50S ribosomal protein L20e (rpl20e), Haloferax volcanii [HVO_0118]

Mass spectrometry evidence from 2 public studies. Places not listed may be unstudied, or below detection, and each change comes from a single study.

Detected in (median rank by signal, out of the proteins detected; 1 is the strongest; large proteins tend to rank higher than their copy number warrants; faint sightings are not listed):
* cultured cells [#220 of 2200 (1 study)]

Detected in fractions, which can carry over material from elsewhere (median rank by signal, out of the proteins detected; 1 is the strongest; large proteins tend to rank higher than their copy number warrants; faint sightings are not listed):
* cultured cells, membranes [#240 of 2200 (1 study)]
* cultured cells, soluble fraction [#310 of 2200 (1 study)]